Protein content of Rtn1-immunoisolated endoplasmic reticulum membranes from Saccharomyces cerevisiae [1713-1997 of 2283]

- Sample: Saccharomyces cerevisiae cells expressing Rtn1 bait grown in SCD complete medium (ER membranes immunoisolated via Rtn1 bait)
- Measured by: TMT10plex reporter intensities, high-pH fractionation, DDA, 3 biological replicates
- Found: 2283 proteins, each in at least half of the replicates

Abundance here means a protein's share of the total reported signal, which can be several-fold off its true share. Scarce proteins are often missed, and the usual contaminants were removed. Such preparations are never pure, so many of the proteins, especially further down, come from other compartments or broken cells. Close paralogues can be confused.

Probable NADPH:adrenodoxin oxidoreductase, mitochondrial (ARH1): 66 ppm, known location: mitochondrion; Vacuolar protein sorting-associated protein 70 (VPS70): 66 ppm, known location: membrane; Protein arginine N-methyltransferase 2 (RMT2): 65 ppm, known location: cytoplasm and nucleus; Congo red hypersensitive protein 2 (UTR2): 65 ppm, known location: secreted and cell wall; Elongation factor 1 alpha-like protein (HBS1): 65 ppm, known location: cytoplasm; Negative growth regulatory protein NGR1 (NGR1): 65 ppm; Serine/threonine-protein kinase PKH1 (PKH1): 65 ppm; Fatty acyl-CoA synthetase and RNA processing-associated kinase 1 (FRK1): 65 ppm, known location: cytoplasm; Sorting nexin MVP1 (MVP1): 65 ppm, known location: cytoplasm and endosome membrane; Small ribosomal subunit protein mS47 (EHD3): 65 ppm, known location: mitochondrion; LAS seventeen-binding protein 1 (LSB1): 65 ppm, known location: cytoplasm and nucleus; ADP-ribosylation factor GTPase-activating protein effector protein 2 (AGE2): 65 ppm, known location: cytoplasm and Golgi; ATP-dependent helicase HRQ1 (HRQ1): 65 ppm, known location: nucleus.
Uncharacterized RNA-binding protein YGR250C (YGR250C): 64 ppm; Phosphopantothenoylcysteine decarboxylase subunit VHS3 (VHS3): 64 ppm; Transcription initiation factor IIF subunit beta (TFG2): 64 ppm, known location: nucleus; Protein ERP4 (ERP4): 64 ppm, known location: endoplasmic reticulum; Peroxisomal hydratase-dehydrogenase-epimerase (FOX2): 64 ppm, known location: peroxisome; Probable phosphoglycerate mutase PMU1 (PMU1): 64 ppm, known location: cytoplasm and nucleus; Probable oxidoreductase AIM17 (AIM17): 64 ppm, known location: mitochondrion; Protein SIP5 (SIP5): 64 ppm, known location: cytoplasm; GTPase-GDP dissociation stimulator BEM4 (BEM4): 64 ppm, known location: nucleus and cytoplasm; Tyrosine-protein phosphatase CDC14 (CDC14): 63 ppm, known location: nucleus and nucleolus; Ubiquitin ligase-binding protein BUL1 (BUL1): 63 ppm, known location: cytoplasm; Fork head protein homolog 1 (FKH1): 63 ppm, known location: nucleus and cytoplasm; Heme-binding protein HMX1 (HMX1): 63 ppm, known location: endoplasmic reticulum.
Mitochondrial division protein 1 (MDV1): 63 ppm, known location: mitochondrion; Uncharacterized transporter YBR287W (YBR287W): 63 ppm, known location: membrane; Glutathione peroxidase-like peroxiredoxin 2 (GPX2): 63 ppm, known location: cytoplasm and nucleus; MICOS complex subunit MIC19 (MIC19): 63 ppm, known location: mitochondrion; Enolase-phosphatase E1 (UTR4): 63 ppm, known location: cytoplasm and nucleus; Pre-mRNA-splicing factor SNU114 (SNU114): 63 ppm, known location: nucleus; Protein VHS2 (VHS2): 63 ppm, known location: cytoplasm; Zinc-regulated GTPase metalloprotein activator 1 (ZNG1): 63 ppm; Probable ferric reductase transmembrane component 8 (FRE8): 63 ppm, known location: membrane; NEDD8-like protein RUB1 (RUB1): 63 ppm; IME2-dependent-signaling protein (IDS2): 62 ppm; Large ribosomal subunit protein uL3m (MRPL9): 62 ppm, known location: mitochondrion; Peroxisomal ATPase PEX6 (PEX6): 62 ppm, known location: cytoplasm and cytosol.
2-isopropylmalate synthase (LEU4): 62 ppm, known location: cytoplasm and mitochondrion; Large ribosomal subunit protein mL44 (MRPL3): 62 ppm, known location: mitochondrion; HMG2-induced ER-remodeling protein 1 (HER1): 62 ppm, known location: cytoplasm; Homoserine O-acetyltransferase (MET2): 62 ppm, known location: cytoplasm; Dimethyladenosine transferase (DIM1): 62 ppm, known location: cytoplasm and nucleus; Peroxisomal membrane protein PEX27 (PEX27): 62 ppm, known location: peroxisome; Cytoplasmic 60S subunit biogenesis factor REH1 (REH1): 62 ppm, known location: cytoplasm; DNA replication ATP-dependent helicase/nuclease DNA2 (DNA2): 61 ppm, known location: nucleus and chromosome; ATP-dependent (S)-NAD(P)H-hydrate dehydratase (NNR2): 61 ppm, known location: cytoplasm; Ran-specific GTPase-activating protein 30 (YRB30): 61 ppm, known location: cytoplasm and nucleus; Thioredoxin-3, mitochondrial (TRX3): 61 ppm, known location: mitochondrion; Protein CFT1 (CFT1): 61 ppm, known location: nucleus; General negative regulator of transcription subunit 4 (MOT2): 61 ppm, known location: cytoplasm and nucleus.
Anaphase-promoting complex subunit CDC27 (CDC27): 60 ppm, known location: cytoplasm and nucleus; Transcription initiation factor TFIID subunit 4 (TAF4): 60 ppm, known location: nucleus; Covalently-linked cell wall protein 14 (CCW14): 60 ppm, known location: secreted and cell wall; Glucan 1,3-beta-glucosidase I/II (EXG1): 60 ppm, known location: secreted and cell wall; Ubiquinone biosynthesis protein COQ9, mitochondrial (COQ9): 60 ppm, known location: mitochondrion; ISWI one complex protein 3 (IOC3): 60 ppm, known location: nucleus; RNA polymerase-associated protein LEO1 (LEO1): 60 ppm, known location: nucleus and nucleoplasm; Importin subunit beta-5 (KAP114): 60 ppm, known location: cytoplasm and nucleus; Kinesin-like protein CIN8 (CIN8): 60 ppm, known location: cytoplasm and cytoskeleton; Ubiquitin-like protein SMT3 (SMT3): 59 ppm; Origin recognition complex subunit 5 (ORC5): 59 ppm, known location: nucleus; Zinc finger protein YPR022C (YPR022C): 59 ppm, known location: cytoplasm and nucleus; rRNA processing protein RCL1 (RCL1): 59 ppm, known location: nucleus and nucleolus.
Mitochondrial inner membrane protein OXA1 (OXA1): 59 ppm, known location: mitochondrion; Protein PBDC1 homolog (YPL225W): 59 ppm, known location: cytoplasm; EKC/KEOPS complex subunit CGI121 (CGI121): 59 ppm, known location: nucleus and chromosome; Lipoyl synthase, mitochondrial (LIP5): 59 ppm, known location: mitochondrion; Probable gluconokinase (YDR248C): 59 ppm, known location: cytoplasm; Protein phosphatase PP2A regulatory subunit B (CDC55): 59 ppm; Serine/threonine-protein kinase MEC1 (MEC1): 58 ppm, known location: nucleus; Nonsense-mediated mRNA decay protein 3 (UPF3): 58 ppm, known location: nucleus; Glyoxalase I (GLO1): 58 ppm; 5'-AMP-activated protein kinase subunit gamma (SNF4): 58 ppm, known location: nucleus and cytoplasm; Spindle pole body component SPC97 (SPC97): 58 ppm, known location: nucleus and cytoplasm; Protein SPP41 (SPP41): 58 ppm, known location: nucleus; Conserved oligomeric Golgi complex subunit 1 (COG1): 58 ppm, known location: Golgi.
Tyrosine-protein phosphatase 3 (PTP3): 57 ppm, known location: cytoplasm; Actin-like protein ARP9 (ARP9): 57 ppm, known location: nucleus; Serine/threonine-protein phosphatase 2B catalytic subunit A2 (CMP2): 57 ppm; Dynamin-like GTPase MGM1, mitochondrial (MGM1): 57 ppm, known location: mitochondrion; ATPase expression protein 2, mitochondrial (AEP2): 57 ppm, known location: mitochondrion; MIOREX complex component 12 (MRX12): 57 ppm, known location: mitochondrion; DNA polymerase gamma (MIP1): 57 ppm, known location: mitochondrion; Uncharacterized protein YGR266W (YGR266W): 57 ppm; Protein PET54 (PET54): 57 ppm, known location: mitochondrion; Structural maintenance of chromosomes protein 5 (SMC5): 57 ppm, known location: nucleus and chromosome; SNF1 protein kinase subunit beta-3 (GAL83): 57 ppm, known location: cytoplasm and nucleus; Cyclin CCL1 (CCL1): 56 ppm; Mediator of replication checkpoint protein 1 (MRC1): 56 ppm, known location: nucleus.
E3 ubiquitin-protein ligase HEL2 (HEL2): 56 ppm, known location: cytoplasm; Serine/threonine-protein kinase YPK2/YKR2 (YPK2): 56 ppm, known location: cytoplasm; SCF E3 ubiquitin ligase complex F-box protein GRR1 (GRR1): 56 ppm, known location: membrane; Nuclear mRNA export protein SAC3 (SAC3): 56 ppm, known location: nucleus; NGG1-interacting factor 3 (NIF3): 55 ppm, known location: mitochondrion; Chromatin modification-related protein EAF1 (EAF1): 55 ppm, known location: nucleus; Transcriptional activator protein DAL81 (DAL81): 55 ppm, known location: nucleus; Suppressor of disruption of TFIIS (SDT1): 55 ppm; Sister chromatid cohesion protein 2 (SCC2): 55 ppm, known location: nucleus and chromosome; Cytosolic Fe-S cluster assembly factor NBP35 (NBP35): 55 ppm, known location: cytoplasm and nucleus; Uncharacterized transporter YHL008C (YHL008C): 55 ppm, known location: membrane; Ubiquitin-conjugating enzyme variant MMS2 (MMS2): 55 ppm; DNA replication fork-blocking protein FOB1 (FOB1): 55 ppm, known location: nucleus and nucleolus.
2-(3-amino-3-carboxypropyl)histidine synthase subunit 2 (DPH2): 54 ppm, known location: cytoplasm; mRNA 3'-end-processing protein RNA14 (RNA14): 54 ppm, known location: nucleus and cytoplasm; Proteasome chaperone 1 (PBA1): 54 ppm, known location: cytoplasm; Pre-mRNA-splicing factor RDS3 (RDS3): 54 ppm, known location: nucleus; Small nuclear ribonucleoprotein Sm D1 (SMD1): 54 ppm, known location: nucleus and cytoplasm; SAGA complex subunit SGF73 (SGF73): 53 ppm, known location: nucleus and cytoplasm; Uncharacterized protein YMR196W (YMR196W): 53 ppm; WD repeat-containing protein JIP5 (JIP5): 53 ppm, known location: nucleus and nucleolus; DSC E3 ubiquitin ligase complex subunit 2 (DSC2): 53 ppm, known location: membrane; Transcriptional protein SWT1 (SWT1): 53 ppm, known location: nucleus; RNA exonuclease NGL2 (NGL2): 53 ppm, known location: cytoplasm and nucleus; CCR4-NOT transcriptional complex subunit CAF120 (CAF120): 53 ppm, known location: cytoplasm and nucleus; Cleavage factor two protein 2 (CFT2): 52 ppm, known location: nucleus.
Pre-mRNA-processing factor 39 (PRP39): 52 ppm, known location: nucleus; Palmitoyltransferase PFA5 (PFA5): 52 ppm, known location: membrane; Altered inheritance rate of mitochondria protein 29 (AIM29): 52 ppm, known location: cytoplasm; Porphobilinogen deaminase (HEM3): 52 ppm; Peptide methionine sulfoxide reductase (MXR1): 52 ppm; Cell division control protein 7 (CDC7): 52 ppm; Heat shock transcription factor (HSF1): 52 ppm, known location: nucleus; Nucleotide exchange factor SIL1 (SIL1): 52 ppm, known location: endoplasmic reticulum; Serine/threonine-protein kinase RIM15 (RIM15): 51 ppm, known location: cytoplasm and nucleus; Putative mitochondrial carrier protein PET8 (PET8): 51 ppm, known location: mitochondrion; Rho-type GTPase-activating protein 1 (RGA1): 51 ppm; Protein LST4 (LST4): 51 ppm; Iron-sulfur cluster biogenesis chaperone, mitochondrial (SSQ1): 51 ppm, known location: mitochondrion.
Aspartic proteinase yapsin-7 (YPS7): 51 ppm, known location: cytoplasm and endoplasmic reticulum; Pre-mRNA-splicing factor SAD1 (SAD1): 51 ppm, known location: nucleus; Proteasome chaperone 3 (IRC25): 51 ppm; Suppressor protein STP22 of temperature-sensitive alpha-factor receptor and arginine permease (STP22): 51 ppm, known location: cytoplasm and endosome; Ataxin-10 homolog (CTR86): 50 ppm, known location: cytoplasm; THO complex subunit HPR1 (HPR1): 50 ppm, known location: nucleus; AP-2 complex subunit sigma (APS2): 50 ppm, known location: cell membrane and membrane; Restriction of telomere capping protein 5 (RTC5): 50 ppm, known location: cytoplasm; RNA-binding protein VTS1 (VTS1): 50 ppm, known location: cytoplasm and cytosol; SNF1 protein kinase subunit beta-1 (SIP1): 50 ppm, known location: cytoplasm and vacuole; Histone transcription regulator 3 (HIR3): 50 ppm, known location: nucleus and chromosome; Nucleoporin NUP100/NSP100 (NUP100): 50 ppm, known location: nucleus and nuclear pore complex; Peroxisome biogenesis factor 10 (PEX10): 49 ppm, known location: peroxisome.
SVF1-like protein YDR222W (YDR222W): 49 ppm, known location: cytoplasm; Mitochondrial DnaJ homolog 2 (MDJ2): 49 ppm, known location: mitochondrion; Condensin complex subunit 1 (YCS4): 49 ppm, known location: nucleus and chromosome; Protein PRY2 (PRY2): 49 ppm, known location: secreted; Hexaprenyl pyrophosphate synthase, mitochondrial (COQ1): 49 ppm, known location: mitochondrion; Vacuolar serine-type carboxypeptidase ATG42 (ATG42): 48 ppm, known location: vacuole; Serine/threonine-protein kinase CAK1 (CAK1): 48 ppm; Protein SAN1 (SAN1): 48 ppm; Thiosulfate sulfurtransferase RDL2, mitochondrial (RDL2): 48 ppm, known location: mitochondrion; Serine/threonine-protein phosphatase 4 regulatory subunit 2 (PSY4): 48 ppm, known location: nucleus; Alpha-soluble NSF attachment protein (SEC17): 48 ppm, known location: membrane; Regulator of calcineurin 2 (RCN2): 48 ppm, known location: cytoplasm; 1,4-alpha-glucan-branching enzyme (GLC3): 48 ppm, known location: cytoplasm.
U3 small nucleolar RNA-associated protein 5 (UTP5): 48 ppm, known location: nucleus and nucleolus; Mitochondrial intermediate peptidase (OCT1): 47 ppm, known location: mitochondrion; GTP cyclohydrolase-2 (RIB1): 47 ppm; Phosphate system positive regulatory protein PHO4 (PHO4): 47 ppm, known location: cytoplasm and nucleus; Putative magnesium-dependent phosphatase YER134C (YER134C): 47 ppm, known location: cytoplasm and nucleus; Importin beta-like protein KAP122 (KAP122): 47 ppm, known location: nucleus; Bud site selection protein 4 (BUD4): 47 ppm, known location: bud neck; Pre-mRNA-splicing factor CLF1 (CLF1): 47 ppm, known location: nucleus; Nucleoporin NUP85 (NUP85): 47 ppm, known location: nucleus and nuclear pore complex; ATP-dependent DNA helicase SRS2 (SRS2): 47 ppm, known location: nucleus; Glutamate--cysteine ligase (GSH1): 47 ppm; Large ribosomal subunit protein bL17m (MRPL8): 47 ppm, known location: mitochondrion; Lipid phosphate phosphatase 1 (LPP1): 47 ppm, known location: Golgi.
Class E vacuolar protein-sorting machinery protein HSE1 (HSE1): 47 ppm, known location: endosome membrane; Ino eighty subunit 1 (IES1): 47 ppm, known location: nucleus; Golgi/endosome-localized DSC protein 1 (GLD1): 47 ppm, known location: Golgi and endosome membrane; Adenylate kinase isoenzyme 6 homolog FAP7 (FAP7): 47 ppm, known location: cytoplasm and nucleus; Phosphate metabolism protein 7 (PHM7): 46 ppm, known location: cell membrane; Ribosome-releasing factor 2, mitochondrial (MEF2): 46 ppm, known location: mitochondrion; Uncharacterized protein YGL159W (YGL159W): 46 ppm; Tyrosine-protein phosphatase YVH1 (YVH1): 46 ppm; Triacylglycerol lipase 5 (TGL5): 46 ppm, known location: lipid droplet; Transcription initiation factor IIA subunit 2 (TOA2): 46 ppm, known location: cytoplasm and nucleus; Inhibitory regulator protein BUD2/CLA2 (BUD2): 46 ppm; MEMO1 family protein MHO1 (MHO1): 46 ppm, known location: cytoplasm and nucleus; Putative ATP-dependent RNA helicase ECM32 (ECM32): 46 ppm, known location: cytoplasm.
FK506-binding protein 1 (FPR1): 46 ppm, known location: cytoplasm and mitochondrion; Probable 26S proteasome subunit YTA6 (YTA6): 46 ppm; Homeostatic regulator of DAG (CRM2): 46 ppm, known location: vacuole and mitochondrion; Geranylgeranyl transferase type-2 subunit beta (BET2): 46 ppm; S-methyl-5'-thioadenosine phosphorylase (MEU1): 45 ppm, known location: cytoplasm and nucleus; Topoisomerase 1-associated factor 2 (TOF2): 45 ppm, known location: nucleus; Autophagy-related protein 17 (ATG17): 45 ppm, known location: cytoplasm and preautophagosomal structure membrane; Sterol uptake control protein 2 (UPC2): 45 ppm, known location: nucleus; Altered inheritance of mitochondria protein 19, mitochondrial (AIM19): 45 ppm, known location: mitochondrion; Nuclear polyadenylated RNA-binding protein 3 (NAB3): 45 ppm, known location: nucleus and nucleoplasm; Morphogenetic regulator of filamentous growth protein 1 (MFG1): 45 ppm, known location: nucleus; Cytochrome c oxidase assembly protein COX11, mitochondrial (COX11): 44 ppm, known location: mitochondrion; Structural maintenance of chromosomes protein 6 (SMC6): 44 ppm, known location: nucleus and chromosome.
Uncharacterized protein YGL082W (YGL082W): 44 ppm, known location: cytoplasm and nucleus; DNA repair protein RAD5 (RAD5): 44 ppm, known location: cytoplasm and nucleus; tRNA-splicing endonuclease subunit SEN34 (SEN34): 44 ppm, known location: nucleus and endomembrane system; Silent chromatin protein ESC1 (ESC1): 44 ppm, known location: nucleus; Importin beta-like protein KAP120 (KAP120): 43 ppm, known location: cytoplasm and nucleus; Cysteine desulfurase, mitochondrial (NFS1): 43 ppm, known location: mitochondrion; Autophagy-related protein 2 (ATG2): 43 ppm, known location: preautophagosomal structure membrane and endoplasmic reticulum; NAD(P)H-hydrate epimerase (NNR1): 43 ppm, known location: cytoplasm and mitochondrion; Pre-mRNA-splicing factor ATP-dependent RNA helicase PRP22 (PRP22): 43 ppm, known location: nucleus; Calcium/calmodulin-dependent protein kinase I (CMK1): 43 ppm; RNA-binding suppressor of PAS kinase protein 1 (RBS1): 43 ppm, known location: cytoplasm; DNA primase large subunit (PRI2): 43 ppm; Origin recognition complex subunit 1 (ORC1): 43 ppm, known location: nucleus.
Regulatory protein PHO2 (PHO2): 42 ppm, known location: nucleus; CUE domain-containing protein CUE4 (CUE4): 42 ppm, known location: cytoplasm and endoplasmic reticulum; Tyrosine--tRNA ligase, mitochondrial (MSY1): 42 ppm, known location: mitochondrion; Putative redox protein FMP46, mitochondrial (FMP46): 42 ppm, known location: mitochondrion; Protein PUN1 (PUN1): 42 ppm, known location: cell membrane; Restriction of telomere capping protein 4 (RTC4): 42 ppm, known location: cytoplasm and nucleus; Probable family 17 glucosidase SCW11 (SCW11): 42 ppm, known location: secreted and cell wall; Kinetochore protein NDC80 (NDC80): 42 ppm, known location: nucleus and chromosome; Putative uncharacterized protein YLR173W (YLR173W): 42 ppm, known location: membrane; Serine/threonine-protein kinase DBF20 (DBF20): 42 ppm; CTD kinase subunit gamma (CTK3): 42 ppm, known location: nucleus and nucleolus; Rho-GTPase-activating protein RGD3 (RGD3): 42 ppm, known location: cytoplasmic vesicle membrane and cell membrane; UPF0592 protein YDL073W (YDL073W): 42 ppm.
Uncharacterized protein YML020W (YML020W): 41 ppm; Phosphatidylinositol transfer protein SFH5 (SFH5): 41 ppm, known location: cytoplasm and endoplasmic reticulum; UPF0651 protein YPL107W, mitochondrial (YPL107W): 41 ppm, known location: mitochondrion; Protein SQS1 (SQS1): 41 ppm, known location: cytoplasm and nucleus; Serine/threonine-protein kinase ATG1 (ATG1): 41 ppm, known location: cytoplasm and preautophagosomal structure membrane; Actin patches distal protein 1 (APD1): 41 ppm, known location: cytoplasm and nucleus; Casein kinase II subunit beta (CKB1): 41 ppm; Peroxisomal targeting signal receptor (PEX5): 41 ppm, known location: cytoplasm and cytosol; Protein IVY1 (IVY1): 41 ppm, known location: vacuole; U3 small nucleolar RNA-associated protein 8 (UTP8): 41 ppm, known location: nucleus and nucleolus; DNA damage-inducible protein 1 (DDI1): 41 ppm, known location: cytoplasm and cell membrane; Pre-rRNA-processing protein FHL1 (FHL1): 40 ppm, known location: nucleus; Spindle pole component BBP1 (BBP1): 40 ppm, known location: cytoplasm and cytoskeleton.
Serine/threonine-protein kinase PKH3 (PKH3): 40 ppm; Protein SAP1 (SAP1): 40 ppm; Uroporphyrinogen-III C-methyltransferase (MET1): 40 ppm; Ribosome production factor 1 (RPF1): 40 ppm, known location: nucleus and nucleolus; Homocysteine S-methyltransferase 1 (MHT1): 40 ppm, known location: cytoplasm; Protein CAF130 (CAF130): 40 ppm, known location: cytoplasm and nucleus; DNA polymerase delta catalytic subunit (POL3): 40 ppm, known location: nucleus; GTP cyclohydrolase 1 (FOL2): 40 ppm; Protein disulfide-isomerase EUG1 (EUG1): 40 ppm, known location: endoplasmic reticulum; Serine/threonine-protein kinase KIC1 (KIC1): 40 ppm; Aspartyl aminopeptidase 4 (APE4): 40 ppm, known location: cytoplasm and vacuole; Large ribosomal subunit protein uL10m (MRPL11): 40 ppm, known location: mitochondrion; 25S rRNA (uridine(2843)-N(3))-methyltransferase (BMT6): 40 ppm, known location: cytoplasm and nucleus.
Vacuolar ATPase assembly protein VMA22 (VMA22): 40 ppm; DNA repair and recombination protein RAD26 (RAD26): 39 ppm, known location: nucleus; Glutamine-dependent NAD(+) synthetase (QNS1): 39 ppm; U1 small nuclear ribonucleoprotein component SNU71 (SNU71): 39 ppm, known location: cytoplasm and nucleus; Protein SPT2 (SPT2): 39 ppm, known location: nucleus; Histone-lysine N-methyltransferase, H3 lysine-79 specific (DOT1): 39 ppm, known location: nucleus; Mitochondrial RNA-splicing protein MRS1 (MRS1): 38 ppm, known location: mitochondrion; Small ribosomal subunit protein uS9m (MRPS9): 38 ppm, known location: mitochondrion; Uncharacterized protein YGR127W (YGR127W): 38 ppm; WW domain-containing protein WWM1 (WWM1): 38 ppm, known location: cytoplasm and nucleus; RHO1 GDP-GTP exchange protein 2 (ROM2): 37 ppm; Silencing boundary-establishment protein FUB1 (FUB1): 37 ppm; Phosphopantothenoylcysteine decarboxylase subunit SIS2 (SIS2): 37 ppm, known location: nucleus and cytoplasm.
Serine/threonine-protein phosphatase 4 regulatory subunit 3 (PSY2): 37 ppm, known location: nucleus; Calcium-binding protein NCS-1 (FRQ1): 37 ppm, known location: bud membrane; DASH complex subunit DUO1 (DUO1): 37 ppm, known location: nucleus and cytoplasm; Origin recognition complex subunit 6 (ORC6): 37 ppm, known location: nucleus; U3 small nucleolar ribonucleoprotein protein LCP5 (LCP5): 37 ppm, known location: nucleus and nucleolus; Regulator of V-ATPase in vacuolar membrane protein 1 (RAV1): 37 ppm, known location: endomembrane system; DNA replication licensing factor MCM7 (MCM7): 37 ppm, known location: cytoplasm and nucleus; Uncharacterized membrane protein YML131W (YML131W): 37 ppm, known location: membrane; E3 SUMO-protein ligase SIZ1 (SIZ1): 37 ppm, known location: cytoplasm and nucleus; mRNA cap guanine-N(7) methyltransferase (ABD1): 37 ppm, known location: nucleus; Origin recognition complex subunit 3 (ORC3): 37 ppm, known location: nucleus; Uncharacterized protein JIP4 (JIP4): 37 ppm; Folylpolyglutamate synthase (MET7): 37 ppm, known location: mitochondrion and cytoplasm.
Serine/threonine-protein kinase KSP1 (KSP1): 36 ppm, known location: nucleus; NAD-specific glutamate dehydrogenase (GDH2): 36 ppm; Large ribosomal subunit protein mL46 (MRPL17): 36 ppm, known location: mitochondrion; RNA polymerase II-associated protein 1 (PAF1): 36 ppm, known location: nucleus and nucleoplasm; DNA repair protein RAD51 (RAD51): 36 ppm, known location: nucleus and chromosome; Phosphatidylinositol 3-kinase VPS34 (VPS34): 36 ppm, known location: Golgi and endosome membrane; mRNA-binding protein PUF2 (PUF2): 36 ppm, known location: cytoplasm; Large ribosomal subunit protein uL4A (RPL4A): 36 ppm, known location: cytoplasm and nucleus; Uncharacterized protein YKR078W (YKR078W): 36 ppm; Protein LSM12 (LSM12): 36 ppm, known location: cytoplasm and nucleus; DNA-directed RNA polymerase III subunit RPC6 (RPC34): 36 ppm, known location: nucleus; Target of rapamycin complex 2 subunit AVO1 (AVO1): 36 ppm, known location: cell membrane and vacuole.